**Danio rerio HscB mitochondrial iron-sulfur cluster co-chaperone (HSCB) [ENSDARP00000098896]**

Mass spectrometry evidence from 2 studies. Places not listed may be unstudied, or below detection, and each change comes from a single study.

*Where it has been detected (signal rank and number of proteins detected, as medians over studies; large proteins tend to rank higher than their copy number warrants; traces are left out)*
  sperm [#1400 of 4700 (1 study)]
  ventricle [#1900 of 5000 (1 study)]
  atrium [#2200 of 5300 (1 study)]